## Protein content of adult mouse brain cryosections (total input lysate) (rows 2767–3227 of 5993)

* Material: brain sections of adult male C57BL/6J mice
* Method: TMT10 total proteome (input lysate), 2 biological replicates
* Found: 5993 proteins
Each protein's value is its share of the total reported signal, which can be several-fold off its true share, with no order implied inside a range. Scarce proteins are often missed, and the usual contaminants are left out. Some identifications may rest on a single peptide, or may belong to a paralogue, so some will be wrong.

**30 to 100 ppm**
gene	protein
Abcb10	ATP-binding cassette sub-family B member 10, mitochondrial
Abcb4	Phosphatidylcholine translocator ABCB4
Abhd17c	Alpha/beta hydrolase domain-containing protein 17C
Abhd6	Monoacylglycerol lipase ABHD6
Abl2	Tyrosine-protein kinase
Acaa1a	3-ketoacyl-CoA thiolase A, peroxisomal
Acad12	Acyl-Coenzyme A dehydrogenase family, member 12
Acbd5	Acyl-CoA-binding domain-containing protein 5
Acp1	Acp1 protein
Acp6	Lysophosphatidic acid phosphatase type 6
Acsm5	Acyl-coenzyme A synthetase ACSM5, mitochondrial
Actbl2	Beta-actin-like protein 2
Adar	Double-stranded RNA-specific adenosine deaminase
Adck5	Uncharacterized aarF domain-containing protein kinase 5
Adcy8	Adenylate cyclase type 8
Adnp	Activity-dependent neuroprotector homeobox protein
Adora1	Adenosine receptor A1
Adprh	ADP-ribosylhydrolase ARH1
Adprs	ADP-ribosylhydrolase ARH3
Afg1l	AFG1-like ATPase
Afmid	Kynurenine formamidase
Agfg1	Arf-GAP domain and FG repeat-containing protein 1
Ago2	Protein argonaute-2
Ak4	Adenylate kinase 4, mitochondrial
Akap7	A-kinase anchor protein 7 isoform alpha
Akr1c12	Aldo-keto reductase a
Akt1	RAC-alpha serine/threonine-protein kinase
Aktip	AKT-interacting protein
Aldh3b1	Aldehyde dehydrogenase
Aldoart2	Fructose-bisphosphate aldolase
Amdhd2	N-acetylglucosamine-6-phosphate deacetylase
Amt	Aminomethyltransferase
Anapc2	Anaphase-promoting complex subunit 2
Anp32e	Acidic leucine-rich nuclear phosphoprotein 32 family member E
Anxa11	Annexin A11
Arhgap32	Rho GTPase-activating protein 32
Arpc1b	Actin-related protein 2/3 complex subunit 1B
Arpc3	Actin-related protein 2/3 complex subunit 3
Arsb	Arylsulfatase B
Astn2	Astrotactin-2
Ate1	Arginyl-tRNA--protein transferase 1
Atg3	Ubiquitin-like-conjugating enzyme ATG3
Atg9a	Autophagy-related protein 9A
Athl1	Acid trehalase-like protein 1
Atp5mf	ATP synthase F(0) complex subunit f, mitochondrial
Atp5mg	ATP synthase F(0) complex subunit g, mitochondrial
Atp6ap2	Renin receptor
Atp7a	Copper-transporting ATPase 1
Bace1	Beta-secretase 1
Baiap3	BAI1-associated protein 3
Bbox1	Gamma-butyrobetaine dioxygenase
Bcar1	Breast cancer anti-estrogen resistance protein 1
Bcas3	Breast carcinoma-amplified sequence 3 homolog
Bltp1	Bridge-like lipid transfer protein family member 1
Bms1	BMS1 homolog, ribosome assembly protein (Yeast)
Bop1	Ribosome biogenesis protein BOP1
Bphl	Serine hydrolase BPHL
Brd3	Bromodomain-containing protein 3
Btf3l4	Transcription factor BTF3
C1qc	Complement C1q subcomponent subunit C
C2cd5	C2 domain-containing protein 5
C8b	Complement component C8 beta chain
Ca5a	Carbonic anhydrase 5A, mitochondrial
Cacng2	Voltage-dependent calcium channel gamma-2 subunit
Cav1	Caveolin-1
Cbs	Cystathionine beta-synthase
Cbx5	Chromobox protein homolog 5
Ccdc25	Coiled-coil domain containing 25
Cd151	CD151 antigen
Cdh5	Cadherin-5
Cdkn2aip	CDKN2A-interacting protein
Celf1	CUG triplet repeat, RNA binding protein 1, isoform CRA_b
Ces1g	Carboxylic ester hydrolase
Chd2	Chromodomain-helicase-DNA-binding protein 2
Chd7	Chromodomain-helicase-DNA-binding protein 7
Chp1	Calcineurin B homologous protein 1
Cmtm4	CKLF-like MARVEL transmembrane domain-containing protein 4
Cnpy3	Protein canopy homolog 3
Col1a1	Collagen alpha-1(I) chain
Col1a2	Collagen alpha-2(I) chain
Col4a2	Collagen alpha-2(IV) chain
Coq7	5-demethoxyubiquinone hydroxylase, mitochondrial
Coq8a	Atypical kinase COQ8A, mitochondrial
Cox15	Heme A synthase COX15
Cpd	Carboxypeptidase D
Cpox	Oxygen-dependent coproporphyrinogen-III oxidase, mitochondrial
Cpsf3	Cleavage and polyadenylation specificity factor subunit 3
Cr1l	Complement component receptor 1-like protein
Csk	Tyrosine-protein kinase CSK
Csnk1a1	Casein kinase I isoform alpha
Csnk2b	Casein kinase II subunit beta
Csrp3	Cysteine and glycine-rich protein 3
Cstf1	Cleavage stimulation factor subunit 1
Cxadr	Coxsackievirus and adenovirus receptor homolog
Cyp2j5	Cytochrome P450 2J5
D17H6S53E	DNA segment, Chr 17, human D6S53E
Dab2	Disabled homolog 2
Dcaf8	DDB1- and CUL4-associated factor 8
Dctn5	Dynactin subunit 5
Dcxr	L-xylulose reductase
Ddah2	Putative hydrolase DDAH2
Dennd1a	DENN domain-containing protein 1A
Dgkd	Diacylglycerol kinase delta
Dgkh	Diacylglycerol kinase eta
Dhcr7	7-dehydrocholesterol reductase
Dhrs1	Dehydrogenase/reductase SDR family member 1
Dmd	Dystrophin
Dnajb14	DnaJ homolog subfamily B member 14
Dnajb2	DnaJ homolog subfamily B member 2
Dnajb4	DnaJ homolog subfamily B member 4
Dnajc10	DnaJ homolog subfamily C member 10
Dnm2	Dynamin-2
Dysf	Dysferlin
Ecsit	Evolutionarily conserved-signaling intermediate in Toll pathway, mitochondrial
Edf1	Endothelial differentiation-related factor 1
Efr3a	Protein EFR3 homolog A
Egf	Pro-epidermal growth factor
Ehbp1	EH domain-binding protein 1
Eif3m	Eukaryotic translation initiation factor 3 subunit M
Eif5	Eukaryotic translation initiation factor 5
Elmo1	Engulfment and cell motility protein 1
Elmod1	ELMO domain-containing protein 1
Emc2	ER membrane protein complex subunit 2
Emc3	ER membrane protein complex subunit 3
Eng	Endoglin
Enoph1	Enolase-phosphatase E1
Enpp1	Ectonucleotide pyrophosphatase/phosphodiesterase 1, isoform CRA_a
Entpd5	Ectonucleoside triphosphate diphosphohydrolase 5
Eppk1	Epiplakin
Erap1	Endoplasmic reticulum aminopeptidase 1
Etnk1	Ethanolamine kinase 1
Evi2a	Protein EVI2A
Evi5	Ecotropic viral integration site 5 protein
Evl	Ena/VASP-like protein
Fahd1	Oxaloacetate tautomerase FAHD1, mitochondrial
Fam114a2	Protein FAM114A2
Fbll1	RNA 2'-O-methyltransferase FBLL1
Fbn1	Fibrillin-1
Fbxo2	F-box only protein 2
Ferry3	FERRY endosomal RAB5 effector complex subunit 3
Fkbp15	FK506-binding protein 15
Fkbp3	Peptidyl-prolyl cis-trans isomerase
Fkbp9	Peptidyl-prolyl cis-trans isomerase FKBP9
Fmo4	Dimethylaniline monooxygenase [N-oxide-forming] 4
Fmr1	Fragile X messenger ribonucleoprotein 1
Fsip2	Fibrous sheath-interacting protein 2
Fut8	Alpha-(1,6)-fucosyltransferase
Gabra1	Gamma-aminobutyric acid receptor subunit alpha-1
Gabrb1	Gamma-aminobutyric acid receptor subunit beta-1
Garem1	GRB2-associated and regulator of MAPK protein
Gatd1	Glutamine amidotransferase-like class 1 domain-containing protein 1
Gba1	Lysosomal acid glucosylceramidase
Gc	Vitamin D-binding protein
Gcat	2-amino-3-ketobutyrate coenzyme A ligase, mitochondrial
Get3	ATPase GET3
Gfm2	Ribosome-releasing factor 2, mitochondrial
Ghitm	Growth hormone-inducible transmembrane protein
Gjb1	Gap junction beta-1 protein
Glyr1	Putative oxidoreductase GLYR1
Gm38303	Protein Gm38303
Gnal	Guanine nucleotide binding protein, alpha stimulating, olfactory type
Gne	Bifunctional UDP-N-acetylglucosamine 2-epimerase/N-acetylmannosamine kinase
Gnpda2	Glucosamine-6-phosphate isomerase
Golga7	Golgin subfamily A member 7
Gopc	Golgi-associated PDZ and coiled-coil motif-containing protein
Grid1	Glutamate receptor ionotropic, delta-1
Grid2ip	Delphilin
Gripap1	GRIP1-associated protein 1
Gsto1	Glutathione S-transferase omega-1
Gstt1	Glutathione S-transferase theta-1
Gstt2	Glutathione S-transferase theta-2
Gtf2f1	General transcription factor IIF subunit 1
Gtpbp1	GTP-binding protein 1
Gucy1a1	Guanylate cyclase soluble subunit alpha-1
Guf1	Translation factor Guf1, mitochondrial
H6pd	GDH/6PGL endoplasmic bifunctional protein
Hars2	Histidine--tRNA ligase, mitochondrial
Hccs	Holocytochrome c-type synthase
Heatr3	HEAT repeat-containing protein 3
Hebp1	Heme binding protein 1
Herc1	Protein Herc1
Hgsnat	Heparan-alpha-glucosaminide N-acetyltransferase
Hint2	Histidine triad nucleotide binding protein 2
Hmgb3	High mobility group protein B3
Hmgn5	High mobility group nucleosome-binding domain-containing protein 5
Homer2	Homer protein homolog 2
Hrc	Histidine rich calcium binding protein, isoform CRA_a
Hrg	Histidine-rich glycoprotein
Hsd17b8	Estradiol 17-beta-dehydrogenase 8
Hspa13	Heat shock 70 kDa protein 13
Hspb1	Heat shock protein beta-1
Igha	Protein Igha
Ighg2b	Protein Ighg2b
Igkc	Immunoglobulin kappa constant
Il1rap	Interleukin-1 receptor accessory protein
Ilvbl	2-hydroxyacyl-CoA lyase 2
Irs2	Insulin receptor substrate 2
Ist1	IST1 homolog
Itgb8	Integrin beta-8
Ivns1abp	Influenza virus NS1A-binding protein homolog
Iws1	Protein IWS1 homolog
J3QNT2	Protein Gm5435
Kcnc3	Voltage-gated potassium channel KCNC3
Kcnip4	Kv channel-interacting protein 4
Kcnj16	Inward rectifier potassium channel 16
Kpna4	Importin subunit alpha-3
Kynu	Kynureninase
Lamp2	Lysosome-associated membrane glycoprotein 2
Lamp5	Lysosome-associated membrane glycoprotein 5
Larp7	La-related protein 7
Letmd1	LETM1 domain-containing protein 1
Llgl2	LLGL scribble cell polarity complex component 2
Lpin1	Phosphatidate phosphatase LPIN1
Lxn	Latexin
Macrod1	ADP-ribose glycohydrolase MACROD1
Man2b1	Lysosomal alpha-mannosidase
Manba	Beta-mannosidase
Map2k2	Dual specificity mitogen-activated protein kinase kinase 2
Map2k6	Dual specificity mitogen-activated protein kinase kinase 6
Map4k3	Mitogen-activated protein kinase kinase kinase kinase
Map4k4	Mitogen-activated protein kinase kinase kinase kinase 4
Map7d2	MAP7 domain-containing protein 2
Marcks	Myristoylated alanine-rich C-kinase substrate
Mark3	MAP/microtubule affinity-regulating kinase 3
Mat2b	Methionine adenosyltransferase 2 subunit beta
Me2	NAD-dependent malic enzyme, mitochondrial
Memo1	Protein MEMO1
Mettl26	Methyltransferase-like 26
Mff	Mitochondrial fission factor
Mib1	E3 ubiquitin-protein ligase MIB1
Mien1	Migration and invasion enhancer 1
Mindy2	Ubiquitin carboxyl-terminal hydrolase MINDY-2
Mpst	3-mercaptopyruvate sulfurtransferase
Mrps2	Small ribosomal subunit protein uS2m
Mrps30	Large ribosomal subunit protein mL65
Msh2	DNA mismatch repair protein Msh2
Msi2	RNA-binding protein Musashi homolog 2
Mtx1	Metaxin-1
Myg1	UPF0160 protein MYG1, mitochondrial
Nacad	NAC-alpha domain-containing protein 1
Naglu	Alpha-N-acetylglucosaminidase
Ncbp1	Nuclear cap-binding protein subunit 1
Ndufa3	NADH dehydrogenase [ubiquinone] 1 alpha subcomplex subunit 3
Ndufab1	Acyl carrier protein
Ndufb3	NADH dehydrogenase [ubiquinone] 1 beta subcomplex subunit 3
Ndufb8	NADH dehydrogenase [ubiquinone] 1 beta subcomplex subunit 8, mitochondrial
Ndufb9	NADH dehydrogenase [ubiquinone] 1 beta subcomplex subunit 9
Ndufc2	NADH dehydrogenase [ubiquinone] 1 subunit C2
Nectin1	Nectin-1
Niban2	Protein Niban 2
Nipsnap3b	Protein NipSnap homolog 3B
Nme3	Nucleoside diphosphate kinase 3
Nqo1	NAD(P)H dehydrogenase [quinone] 1
Nudcd3	NudC domain-containing protein 3
Nudt9	ADP-ribose pyrophosphatase, mitochondrial
Nufip2	FMR1-interacting protein NUFIP2
Nup153	Nuclear pore complex protein Nup153
Nup88	Nuclear pore complex protein Nup88
Osbpl11	Oxysterol-binding protein
Osbpl1a	Oxysterol-binding protein
Oscp1	Organic solute carrier 1
Osgep	Probable tRNA N6-adenosine threonylcarbamoyltransferase
Pacs2	Phosphofurin acidic cluster sorting protein 2
Pacsin3	Protein kinase C and casein kinase II substrate protein 3
Palld	Palladin
Paox	Peroxisomal N(1)-acetyl-spermine/spermidine oxidase
Patj	InaD-like protein
Pbld1	Phenazine biosynthesis-like domain-containing protein 2
Pcdh10	Protein Pcdh10
Pcyt1a	Choline-phosphate cytidylyltransferase A
Pdcd6	Programmed cell death protein 6
Pde10a	cAMP and cAMP-inhibited cGMP 3',5'-cyclic phosphodiesterase 10A
Pde8a	High affinity cAMP-specific and IBMX-insensitive 3',5'-cyclic phosphodiesterase 8A
Pdia5	Protein disulfide-isomerase A5
Pdpk1	3-phosphoinositide-dependent protein kinase 1
Pex14	Peroxisomal membrane protein PEX14
Pex5	Peroxisomal targeting signal 1 receptor
Pex5l	PEX5-related protein
Pfkfb1	6-phosphofructo-2-kinase/fructose-2,6-bisphosphatase 1
Pgs1	CDP-diacylglycerol--glycerol-3-phosphate 3-phosphatidyltransferase, mitochondrial
Phlpp1	PH domain leucine-rich repeat-containing protein phosphatase 1
Pigt	GPI-anchor transamidase component PIGT
Pld2	Phospholipase D2
Plekha7	Pleckstrin homology domain-containing family A member 7
Plin3	Perilipin-3
Pltp	Phospholipid transfer protein
Plxdc2	Plexin domain-containing protein 2
Plxna2	Plexin-A2
Plxnc1	Plexin-C1
Pml	Protein PML
Pnpla6	Neuropathy target esterase
Pnpo	Pyridoxine-5'-phosphate oxidase
Pold1	DNA polymerase delta catalytic subunit
Polr3a	DNA-directed RNA polymerase subunit
Ppfia4	Protein tyrosine phosphatase, receptor type, f polypeptide (PTPRF),-interacting protein (liprin), alpha 4
Ppp1ca	Serine/threonine-protein phosphatase PP1-alpha catalytic subunit
Ppp2ca	Serine/threonine-protein phosphatase 2A catalytic subunit alpha isoform
Ppp3cb	Serine/threonine-protein phosphatase
Ppp4r4	Serine/threonine-protein phosphatase 4 regulatory subunit 4
Prcp	Lysosomal Pro-X carboxypeptidase
Prex2	Phosphatidylinositol 3,4,5-trisphosphate-dependent Rac exchanger 2 protein
Prmt5	Protein arginine N-methyltransferase 5
Prpf3	U4/U6 small nuclear ribonucleoprotein Prp3
Prpsap1	MCG6846, isoform CRA_c
Psmb1	Proteasome subunit beta type-1
Psmb9	Proteasome subunit beta type
Psme1	Proteasome activator complex subunit 1
Ptbp1	Polypyrimidine tract-binding protein 1
Ptdss2	Phosphatidylserine synthase 2
Rabl3	Rab-like protein 3
Ranbp9	Ran-binding protein 9
Rap1a	Ras-related protein Rap-1A
Rbbp5	Retinoblastoma-binding protein 5
Rbfox2	RNA binding protein fox-1 homolog 2
Rbm10	RNA-binding protein 10
Rbm17	Splicing factor 45
Rbm47	RNA-binding protein 47
Rbm8a	RNA-binding protein 8A
Rdh11	Retinol dehydrogenase 11
Reep6	Receptor expression-enhancing protein 6
Rer1	Protein RER1
Rgs20	Regulator of G-protein-signaling 20
Rhog	Rho-related GTP-binding protein RhoG
Rigi	Antiviral innate immune response receptor RIG-I
Rnf20	E3 ubiquitin-protein ligase BRE1A
Rpap3	RNA polymerase II-associated protein 3
Rpl22	Large ribosomal subunit protein eL22
Rpl23	Large ribosomal subunit protein uL14
Rpl30	Large ribosomal subunit protein eL30
Rpl32	Large ribosomal subunit protein eL32
Rplp2	Large ribosomal subunit protein P2
Rps10	Small ribosomal subunit protein eS10
Rps16	40S ribosomal protein S16
Rps21	Small ribosomal subunit protein eS21
Rps6ka2	Ribosomal protein S6 kinase alpha-2
Rras2	Ras-related protein R-Ras2
Rrp1	Ribosomal RNA processing protein 1 homolog A
Rrp12	RRP12-like protein
Rsf1	Protein Rsf1
Rsl1d1	Ribosomal L1 domain-containing protein 1
Rtf1	RNA polymerase-associated protein RTF1 homolog
Rufy1	RUN and FYVE domain-containing protein 1
Rundc3b	Gene model 440, (NCBI)
Rybp	RING1 and YY1-binding protein
Samhd1	Deoxynucleoside triphosphate triphosphohydrolase SAMHD1
Sash1	SAM and SH3 domain-containing protein 1
Sat2	Thialysine N-epsilon-acetyltransferase
Sbno1	Protein strawberry notch homolog 1
Scarb2	Lysosome membrane protein 2
Scn8a	Sodium channel protein type 8 subunit alpha
Sco1	Protein SCO1 homolog, mitochondrial
Sec24a	Protein transport protein Sec24A
Sec24d	Protein Sec24d
Sec61a1	Protein transport protein Sec61 subunit alpha isoform 1
Sec61a2	Protein transport protein Sec61 subunit alpha isoform 2
Sema4d	Semaphorin-4D
Serinc1	Axotomy induced glycoprotein 2
Serpina1e	Alpha-1-antitrypsin 1-5
Shisa7	Protein shisa-7
Slc12a9	Solute carrier family 12 member 9
Slc16a7	Monocarboxylate transporter 2
Slc1a1	Excitatory amino acid transporter 3
Slc25a14	Brain mitochondrial carrier protein 1
Slc25a16	Graves disease carrier protein homolog
Slc25a35	Solute carrier family 25 member 35
Slc2a13	Proton myo-inositol cotransporter
Slc35e2a	Solute carrier family 35 member E2A
Slc4a8	Electroneutral sodium bicarbonate exchanger 1
Slc6a19	Transporter
Smap	Small acidic protein
Smpd3	Sphingomyelin phosphodiesterase 3
Snap23	Synaptosomal-associated protein
Snrpa	U1 small nuclear ribonucleoprotein A
Snx12	Sorting nexin-12
Snx14	Sorting nexin-14
Sos1	Son of sevenless homolog 1
Spaca5	Lysozyme e
Specc1l	Cytospin-A
Spire1	Protein spire homolog 1
Spryd4	SPRY domain-containing protein 4
Sptlc2	Serine palmitoyltransferase 2
Srr	Serine racemase
Srsf10	Serine/arginine-rich-splicing factor 10
Ssbp1	Single-stranded DNA-binding protein
Ssfa2	Sperm-specific antigen 2 homolog
St13	Hsc70-interacting protein
Stambp	STAM-binding protein
Stmn2	Stathmin-2
Stmn3	Stathmin-3
Stoml2	Stomatin-like protein 2, mitochondrial
Stum	Protein 6330403A02Rik
Stxbp2	Syntaxin binding protein 2, isoform CRA_e
Stxbp5	Syntaxin-binding protein 5
Sun2	SUN domain-containing protein 2
Svil	Supervillin
Syne2	Nesprin-2
Tanc1	Protein TANC1
Tango2	Transport and Golgi organization 2 homolog
Tax1bp1	Tax1-binding protein 1 homolog
Tbc1d1	TBC1 domain family member 1
Tbc1d5	TBC1 domain family member 5
Tbck	TBC domain-containing protein kinase-like protein
Tbrg4	FAST kinase domain-containing protein 4
Tceb1	Transcription elongation factor B polypeptide 1
Tdrd7	Tudor domain-containing protein 7
Tenm1	Teneurin-1
Tfg	Protein Tfg
Tgfbi	Transforming growth factor, beta induced
Thoc3	THO complex subunit 3
Timm50	Mitochondrial import inner membrane translocase subunit TIM50
Tinagl1	Tubulointerstitial nephritis antigen-like
Tjp3	Tight junction protein 3
Tk2	Thymidine kinase 2, mitochondrial
Tmem106b	Transmembrane protein 106B
Tmem11	Transmembrane protein 11, mitochondrial
Tmem179	Transmembrane protein 179
Tmem201	Transmembrane protein 201
Tmem87a	Transmembrane protein 87A
Tmod2	Tropomodulin-2
Tns2	Tensin-2
Top3b	DNA topoisomerase
Tpd52	Tumor protein D52
Trappc2l	Trafficking protein particle complex subunit 2-like protein
Trappc3	Trafficking protein particle complex subunit 3
Trappc4	Trafficking protein particle complex 4, isoform CRA_a
Trim25	E3 ubiquitin/ISG15 ligase TRIM25
Trip6	Thyroid hormone receptor interactor 6
Trpm3	Transient receptor potential cation channel subfamily M member 3
Trrap	Transformation/transcription domain-associated protein
Ttc39c	RIKEN cDNA 2810439F02
Ttr	Transthyretin
Ttyh3	Protein tweety homolog 3
U2af1	MCG14259, isoform CRA_a
Ube2e2	Ubiquitin-conjugating enzyme E2 E2
Ube2l3	Ubiquitin-conjugating enzyme E2 L3
Ube4a	Ubiquitin conjugation factor E4 A
Ubr2	E3 ubiquitin-protein ligase UBR2
Ufd1	Ubiquitin recognition factor in ER-associated degradation protein 1
Ufsp2	Ufm1-specific protease 2
Unc45a	Protein unc-45 homolog A
Ush1c	Harmonin
Usp10	Ubiquitin carboxyl-terminal hydrolase 10
Usp11	Ubiquitin carboxyl-terminal hydrolase 11
Vill	Villin-like protein
Vma21	Vacuolar ATPase assembly integral membrane protein Vma21
Vps33a	Vacuolar protein sorting-associated protein 33A
Vps8	Vacuolar protein sorting-associated protein 8 homolog
Vti1a	Vesicle transport through interaction with t-SNAREs homolog 1A
Vtn	Vitronectin
Wasl	Neural Wiskott-Aldrich syndrome protein
Wdr26	WD repeat-containing protein 26
Wipi1	WD repeat domain phosphoinositide-interacting protein 1
Wrnip1	ATPase WRNIP1
Xpnpep3	Xaa-Pro aminopeptidase 3
Xrn1	5'-3' exoribonuclease 1
Ybx1	Y-box-binding protein 1
Yy1	Transcriptional repressor protein YY1
Zc3h3	Zinc finger CCCH domain-containing protein 3
Zcchc6	Terminal uridylyltransferase 7
Zfp160	Protein Zfp160
Zfp37	Zinc finger protein 37